# Danio rerio akap9 (A kinase (PRKA) anchor protein 9)

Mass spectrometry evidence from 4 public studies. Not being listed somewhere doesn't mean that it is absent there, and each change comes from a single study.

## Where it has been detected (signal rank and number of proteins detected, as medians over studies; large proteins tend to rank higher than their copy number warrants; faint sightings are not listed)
* embryo — rank 2200 of 7700 (1 study)
* liver — rank 2800 of 5200 (1 study)
* larval trunk — rank 3600 of 6800 (1 study)
* larva — rank 3900 of 6000 (1 study)